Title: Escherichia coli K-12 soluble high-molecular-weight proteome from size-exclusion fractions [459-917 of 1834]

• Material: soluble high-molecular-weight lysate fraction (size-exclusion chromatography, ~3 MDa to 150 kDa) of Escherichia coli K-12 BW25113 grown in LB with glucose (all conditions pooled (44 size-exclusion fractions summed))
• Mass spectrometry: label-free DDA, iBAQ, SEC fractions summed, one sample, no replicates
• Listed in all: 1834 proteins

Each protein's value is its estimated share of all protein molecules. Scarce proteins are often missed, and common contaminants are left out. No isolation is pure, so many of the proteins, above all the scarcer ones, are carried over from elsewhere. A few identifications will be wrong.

rank,gene,protein id,abundance (ppm),known location
459,aspC,P00509,160,cytoplasm
460,rnb,P30850,160,cytoplasm
461,yahK,P75691,160,
462,yigB,P0ADP0,160,
463,clpA,P0ABH9,150,
464,nanA,P0A6L4,150,cytoplasm
465,ygbI,P52598,150,
466,gutQ,P17115,150,
467,talA,P0A867,150,cytoplasm
468,mscS,P0C0S1,150,cell inner membrane
469,rluB,P37765,150,
470,usg,P08390,150,
471,ptsG,P69786,150,cell inner membrane
472,sufC,P77499,150,cytoplasm
473,nuoF,P31979,150,
474,kdsD,P45395,140,
475,cra,P0ACP1,140,
476,pdhR,P0ACL9,140,
477,rraB,P0AF90,140,cytoplasm
478,gor,P06715,140,cytoplasm
479,rbsD,P04982,140,cytoplasm
480,prkB,P0AEX5,140,
481,moeA,P12281,140,
482,yggL,P38521,140,
483,rna,P21338,140,periplasm and cytoplasm
484,rlmE,P0C0R7,140,cytoplasm
485,ycaO,P75838,140,
486,cobB,P75960,140,cytoplasm
487,acnA,P25516,140,
488,cbpA,P36659,140,cytoplasm and nucleoid
489,folD,P24186,140,
490,ruvA,P0A809,130,cytoplasm
491,darP,P0A8X0,130,cytoplasm
492,gmhA,P63224,130,cytoplasm
493,yciY,A5A613,130,
494,nuoB,P0AFC7,130,cell inner membrane
495,astC,P77581,130,
496,dxs,P77488,130,
497,obgE,P42641,130,cytoplasm
498,ybiS,P0AAX8,130,periplasm
499,dppF,P37313,130,cell inner membrane
500,hdhA,P0AET8,130,
501,rihC,P22564,130,
502,rnc,P0A7Y0,130,cytoplasm
503,sufD,P77689,130,
504,yheO,P64624,130,
505,nfuA,P63020,130,
506,rdgC,P36767,130,cytoplasm and nucleoid
507,gudD,P0AES2,130,
508,yihI,P0A8H6,130,
509,kdsA,P0A715,120,cytoplasm
510,truD,Q57261,120,
511,dcrB,P0AEE1,120,cell membrane
512,ppx,P0AFL6,120,cell membrane
513,nagZ,P75949,120,cytoplasm
514,kbl,P0AB77,120,
515,ppk,P0A7B1,120,cell membrane
516,sufB,P77522,120,
517,yeaG,P0ACY3,120,cytoplasm
518,leuA,P09151,120,cytoplasm
519,argD,P18335,120,cytoplasm
520,ubiJ,P0ADP7,120,cytoplasm
521,hisS,P60906,120,cytoplasm
522,tyrR,P07604,120,cytoplasm
523,matP,P0A8N0,120,cytoplasm
524,nuoE,P0AFD1,120,
525,speE,P09158,120,cytoplasm
526,gss,P0AES0,120,
527,msyB,P25738,120,
528,yibL,P0ADK8,120,cytoplasm
529,lipA,P60716,120,cytoplasm
530,rlmB,P63177,110,cytoplasm
531,rsmB,P36929,110,cytoplasm
532,deoA,P07650,110,
533,ybeD,P0A8J4,110,
534,udk,P0A8F4,110,cytoplasm
535,gatA,P69828,110,cytoplasm
536,yqjI,P64588,110,
537,rsmE,P0AGL7,110,cytoplasm
538,rpoN,P24255,110,
539,acpP,P0A6A8,110,cytoplasm
540,dnaJ,P08622,110,cytoplasm
541,nsrR,P0AF63,110,
542,sspA,P0ACA3,110,
543,metC,P06721,110,cytoplasm
544,add,P22333,110,
545,argH,P11447,110,cytoplasm
546,rapZ,P0A894,110,
547,fadD,P69451,110,cell membrane
548,gadC,P63235,110,cell inner membrane
549,ftsH,P0AAI3,110,cell inner membrane
550,nadE,P18843,110,
551,galF,P0AAB6,100,
552,ydgA,P77804,100,cell inner membrane
553,yiaF,P0ADK0,100,
554,fklB,P0A9L3,100,cytoplasm and periplasm
555,gpt,P0A9M5,100,cell inner membrane
556,ilvB,P08142,100,
557,mukF,P60293,100,cytoplasm and nucleoid
558,nadR,P27278,100,cell membrane and cytoplasm
559,allE,P75713,100,cytoplasm
560,pcnB,P0ABF1,100,cytoplasm and cell inner membrane
561,puuC,P23883,100,
562,yceD,P0AB28,100,
563,dld,P06149,100,cell inner membrane
564,narG,P09152,99,cell membrane
565,murC,P17952,99,cytoplasm
566,trhP,P76403,99,
567,helD,P15038,99,
568,oppB,P0AFH2,98,cell inner membrane
569,ligA,P15042,98,
570,yjhU,P39356,97,
571,yieP,P31475,97,
572,acrA,P0AE06,97,cell inner membrane
573,pal,P0A912,97,cell outer membrane
574,ubiD,P0AAB4,96,cell membrane
575,ubiF,P75728,96,cytoplasm
576,rnpA,P0A7Y8,96,
577,ybfE,P0AAU7,96,
578,pyrD,P0A7E1,94,cell membrane
579,rluC,P0AA39,94,
580,zapG,P0ADW3,93,cell inner membrane
581,ansA,P0A962,93,cytoplasm
582,nanR,P0A8W0,93,
583,tolB,P0A855,92,periplasm
584,purC,P0A7D7,92,
585,ybjP,P75818,91,cell membrane
586,kgtP,P0AEX3,90,cell inner membrane
587,malM,P03841,90,periplasm
588,pyrC,P05020,90,
589,prfB,P07012,89,cytoplasm
590,mrp,P0AF08,89,
591,rlmL,P75864,89,cytoplasm
592,yafC,P30864,89,
593,wzzB,P76372,89,cell inner membrane
594,yibN,P0AG27,88,
595,dacC,P08506,87,cell inner membrane
596,ftsA,P0ABH0,87,cell inner membrane
597,nuoA,P0AFC3,86,cell inner membrane
598,flgL,P29744,86,secreted and bacterial flagellum
599,rsmI,P67087,85,cytoplasm
600,hsdM,P08957,85,
601,ackA,P0A6A3,85,cytoplasm
602,iadA,P39377,85,cytoplasm
603,melA,P06720,85,
604,kdgR,P76268,85,cytoplasm
605,cedA,P0AE60,84,
606,racR,P76062,84,
607,paaX,P76086,83,
608,ygdI,P65292,83,cell membrane
609,hslO,P0A6Y5,83,cytoplasm
610,glcB,P37330,83,cytoplasm
611,ompX,P0A917,82,cell outer membrane
612,tusA,P0A890,82,cytoplasm
613,fabY,P0ADQ2,82,
614,yaaA,P0A8I3,82,cytoplasm
615,asd,P0A9Q9,81,
616,gatC,P69831,81,cell inner membrane
617,patZ,P76594,81,
618,mutS,P23909,81,
619,murE,P22188,81,cytoplasm
620,trmH,P0AGJ2,81,
621,rpiA,P0A7Z0,80,
622,zipA,P77173,79,cell inner membrane
623,nagE,P09323,78,cell inner membrane
624,ydjA,P0ACY1,78,
625,mtlA,P00550,78,cell inner membrane
626,slp,P37194,77,cell outer membrane
627,narP,P31802,77,
628,metH,P13009,77,
629,hpt,P0A9M2,77,cytoplasm
630,yebG,P0ACY9,77,
631,fldA,P61949,77,
632,dadX,P29012,77,
633,ulaR,P0A9W0,76,cytoplasm
634,ispG,P62620,76,
635,metL,P00562,76,
636,uvrD,P03018,76,
637,dnaX,P06710,76,
638,ydhF,P76187,76,
639,yjjU,P39407,76,
640,ppiD,P0ADY1,76,cell inner membrane
641,glcG,P0AEQ1,76,
642,aidB,P33224,75,cytoplasm
643,nirD,P0A9I8,74,cytoplasm
644,tatA,P69428,74,cell inner membrane
645,gatB,P37188,74,cytoplasm
646,dppD,P0AAG0,74,cell inner membrane
647,asnA,P00963,73,cytoplasm
648,actP,P32705,73,cell inner membrane
649,dnaA,P03004,72,cytoplasm and nucleoid
650,hfq,P0A6X3,71,cytoplasm
651,malQ,P15977,71,cytoplasm
652,yceM,P75931,71,
653,can,P61517,71,
654,selB,P14081,70,cytoplasm
655,yacG,P0A8H8,69,
656,yfcH,P77775,69,
657,mntR,P0A9F1,69,cytoplasm
658,pntA,P07001,68,cell inner membrane
659,ybaB,P0A8B5,68,cytoplasm and nucleoid
660,ribD,P25539,68,
661,ydgH,P76177,68,
662,relA,P0AG20,68,
663,fsaA,P78055,68,cytoplasm
664,crr,P69783,68,cytoplasm
665,yghA,P0AG84,67,
666,cheA,P07363,67,cytoplasm
667,glnE,P30870,66,
668,ptsP,P37177,66,cytoplasm
669,nuoI,P0AFD6,66,cell inner membrane
670,ychF,P0ABU2,66,
671,ilvD,P05791,66,
672,gppA,P25552,66,
673,nnr,P31806,65,
674,yafD,P0A8U2,65,cytoplasm
675,narH,P11349,65,cell membrane
676,dapF,P0A6K1,65,cytoplasm
677,sspB,P0AFZ3,64,
678,dacA,P0AEB2,64,cell inner membrane
679,miaB,P0AEI1,64,cytoplasm
680,secD,P0AG90,64,cell inner membrane
681,pepQ,P21165,63,
682,agp,P19926,63,periplasm
683,dicA,P06966,63,
684,mfd,P30958,62,cytoplasm
685,lexA,P0A7C2,62,
686,ldcC,P52095,62,
687,eutB,P0AEJ6,62,bacterial microcompartment
688,dnaB,P0ACB0,61,
689,purR,P0ACP7,61,
690,uxuA,P24215,61,
691,eutL,P76541,61,bacterial microcompartment
692,rarA,P0AAZ4,61,
693,gntR,P0ACP5,61,
694,elbB,P0ABU5,61,
695,hflK,P0ABC7,61,cell inner membrane
696,truB,P60340,61,
697,parC,P0AFI2,61,cell membrane
698,prc,P23865,61,cell inner membrane
699,mrr,P24202,60,
700,yejL,P0AD24,60,
701,trmJ,P0AE01,60,cytoplasm
702,nfi,P68739,60,cytoplasm
703,sdhD,P0AC44,60,cell inner membrane
704,yajG,P0ADA5,59,cell membrane
705,manZ,P69805,59,cell inner membrane
706,slmA,P0C093,59,cytoplasm and nucleoid
707,nirB,P08201,58,
708,pgl,P52697,58,
709,yfgM,P76576,58,cell inner membrane
710,yiaJ,P37671,58,
711,rodZ,P27434,58,cell inner membrane
712,pmbA,P0AFK0,57,cytoplasm
713,frdA,P00363,57,cell inner membrane
714,cycA,P0AAE0,57,cell inner membrane
715,sgcX,P39366,57,
716,lepA,P60785,56,cell inner membrane
717,gltX,P04805,56,cytoplasm
718,proW,P14176,56,cell inner membrane
719,serC,P23721,56,cytoplasm
720,hsdS,P05719,56,
721,hrpA,P43329,56,
722,yhfA,P0ADX1,56,
723,ubiH,P25534,55,cytoplasm
724,fdhD,P32177,55,cytoplasm
725,cfa,P0A9H7,55,cytoplasm
726,rimM,P0A7X6,55,cytoplasm
727,gstB,P0ACA7,54,
728,cysH,P17854,54,cytoplasm
729,trmA,P23003,54,
730,rnt,P30014,54,
731,flgK,P33235,54,secreted and bacterial flagellum
732,ptrB,P24555,54,
733,rfbB,P37759,53,
734,uvrC,P0A8G0,53,cytoplasm
735,typA,P32132,53,
736,cmoB,P76291,53,
737,aceK,P11071,52,cytoplasm
738,rsmD,P0ADX9,52,
739,map,P0AE18,52,
740,ygfB,P0A8C4,52,
741,yceF,P0A729,52,cytoplasm
742,feaB,P80668,51,
743,dgoR,P31460,51,
744,cyoB,P0ABI8,51,cell inner membrane
745,tsr,P02942,51,cell inner membrane
746,pntB,P0AB67,51,cell inner membrane
747,ompT,P09169,51,cell outer membrane
748,hexR,P46118,51,
749,ucpA,P37440,50,
750,rpoS,P13445,50,cytoplasm
751,rimP,P0A8A8,49,cytoplasm
752,zapA,P0ADS2,49,cytoplasm
753,sdaC,P0AAD6,49,cell inner membrane
754,ygfZ,P0ADE8,48,cytoplasm
755,glk,P0A6V8,48,cytoplasm
756,yciF,P21362,48,
757,mgsA,P0A731,48,cytoplasm
758,trxB,P0A9P4,48,cytoplasm
759,tcdA,Q46927,48,membrane
760,lldD,P33232,48,cell inner membrane
761,yidC,P25714,48,cell inner membrane
762,dgt,P15723,48,
763,cydB,P0ABK2,48,cell inner membrane
764,kduI,Q46938,48,
765,dut,P06968,48,cytoplasm
766,ychN,P0AB52,47,
767,hemX,P09127,47,cell inner membrane
768,yagH,P77713,47,
769,uspE,P0AAC0,47,cytoplasm
770,ygiB,P0ADT2,47,
771,mprA,P0ACR9,46,
772,thrC,P00934,46,
773,alaA,P0A959,46,cytoplasm
774,dacB,P24228,45,periplasm
775,psiF,P0AFM4,45,
776,bsmA,P39297,45,cell membrane
777,nrdR,P0A8D0,45,
778,exbB,P0ABU7,45,cell inner membrane
779,erpA,P0ACC3,45,
780,yciO,P0AFR4,45,
781,glpD,P13035,45,cytoplasm
782,mnmA,P25745,45,cytoplasm
783,fabF,P0AAI5,45,
784,selD,P16456,44,
785,purD,P15640,44,
786,tcyP,P77529,44,cell inner membrane
787,folM,P0AFS3,44,
788,nikR,P0A6Z6,43,
789,cysG,P0AEA8,43,
790,spoT,P0AG24,43,cytoplasm
791,artP,P0AAF6,43,cell inner membrane
792,garL,P23522,42,
793,tus,P16525,42,cytoplasm
794,argP,P0A8S1,42,
795,glnS,P00962,42,cytoplasm
796,ndh,P00393,42,cell inner membrane
797,nudC,P32664,41,
798,astD,P76217,40,
799,gnsB,P77695,40,
800,ycbB,P22525,40,membrane
801,menD,P17109,40,
802,dcm,P0AED9,40,
803,waaF,P37692,40,
804,uidA,P05804,39,
805,cyaA,P00936,39,cytoplasm
806,amiC,P63883,39,periplasm
807,holD,P28632,39,
808,nlpA,P04846,39,cell inner membrane
809,der,P0A6P5,39,
810,smrA,P76053,39,
811,amiA,P36548,39,periplasm
812,damX,P11557,39,cell inner membrane
813,cysS,P21888,38,cytoplasm
814,tamB,P39321,38,cell inner membrane
815,lacI,P03023,38,
816,uspF,P37903,38,
817,sseA,P31142,38,cytoplasm
818,mtnN,P0AF12,37,
819,pfkB,P06999,37,
820,smrB,P0A8B2,37,
821,nrdF,P37146,37,
822,ypfH,P76561,37,
823,seqA,P0AFY8,37,cytoplasm
824,ubiX,P0AG03,37,
825,mhpR,P77569,36,
826,lptB,P0A9V1,36,cytoplasm and cell inner membrane
827,qorA,P28304,36,
828,tilS,P52097,36,cytoplasm
829,mpaA,P0ACV6,36,cytoplasm
830,pdxH,P0AFI7,36,
831,ydcL,P64451,36,cell membrane
832,cysM,P16703,35,
833,galR,P03024,35,
834,argR,P0A6D0,35,cytoplasm
835,fsaB,P32669,35,cytoplasm
836,purM,P08178,35,cytoplasm
837,malK,P68187,35,cell inner membrane
838,mdtE,P37636,35,cell inner membrane
839,dmlA,P76251,35,cytoplasm
840,gcl,P0AEP7,35,
841,fabH,P0A6R0,35,cytoplasm
842,ybhK,P75767,35,cytoplasm
843,chrR,P0AGE6,34,
844,tolQ,P0ABU9,34,cell inner membrane
845,ribC,P0AFU8,34,
846,rlmD,P55135,34,
847,lapA,P0ACV4,34,cell inner membrane
848,fkpA,P45523,34,periplasm
849,lysR,P03030,33,cytoplasm
850,speC,P21169,33,
851,yadG,P36879,33,
852,lpxB,P10441,33,
853,msbA,P60752,33,cell inner membrane
854,acuI,P26646,33,cytoplasm
855,lpoB,P0AB38,33,cell outer membrane
856,ydcI,P77171,33,
857,mepA,P0C0T5,33,periplasm
858,csqR,P32144,33,
859,lolD,P75957,32,cell inner membrane
860,cbpM,P63264,32,
861,yfeX,P76536,32,cytoplasm
862,rluE,P75966,32,
863,xthA,P09030,32,
864,glnD,P27249,32,
865,frlR,P45544,32,
866,gcd,P15877,31,cell inner membrane
867,grxD,P0AC69,31,cytoplasm
868,dusA,P32695,31,
869,rcsF,P69411,31,cell outer membrane
870,sapC,P0AGH5,31,cell inner membrane
871,thpR,P37025,31,
872,ygiM,P0ADT8,31,membrane
873,ghrB,P37666,31,cytoplasm
874,dcp,P24171,31,cytoplasm
875,yehX,P33360,31,
876,iscR,P0AGK8,31,
877,spy,P77754,31,periplasm
878,cdd,P0ABF6,31,
879,gcvA,P0A9F6,31,cytoplasm
880,dosC,P0AA89,30,
881,ompF,P02931,30,cell outer membrane
882,modE,P0A9G8,30,cytoplasm
883,yjcH,P0AF54,30,cell inner membrane
884,htpX,P23894,30,cell inner membrane
885,rdgB,P52061,30,
886,galM,P0A9C3,29,cytoplasm
887,mlaD,P64604,29,cell inner membrane
888,prlF,P15373,29,cytoplasm
889,wbbI,P37749,29,cytoplasm
890,adiA,P28629,29,cytoplasm
891,tas,P0A9T4,29,
892,garD,P39829,29,
893,mlaF,P63386,29,cell inner membrane
894,yghU,Q46845,28,
895,fdoG,P32176,28,periplasm
896,sdaA,P16095,28,
897,ybjX,P75829,28,
898,tldD,P0AGG8,28,
899,folX,P0AC19,28,
900,plsB,P0A7A7,28,cell inner membrane
901,ycdX,P75914,28,
902,cheW,P0A964,28,cytoplasm
903,gadE,P63204,28,
904,yecD,P0ADI7,28,
905,holB,P28631,28,
906,glnB,P0A9Z1,28,
907,bamD,P0AC02,28,cell outer membrane
908,nfsB,P38489,28,
909,fruB,P69811,28,cytoplasm
910,eutC,P19636,28,bacterial microcompartment
911,metB,P00935,27,cytoplasm
912,apbE,P0AB85,27,cell inner membrane
913,ilvA,P04968,27,
914,bglA,Q46829,27,
915,ispB,P0AD57,27,
916,fadI,P76503,27,cytoplasm
917,speG,P0A951,27,cytoplasm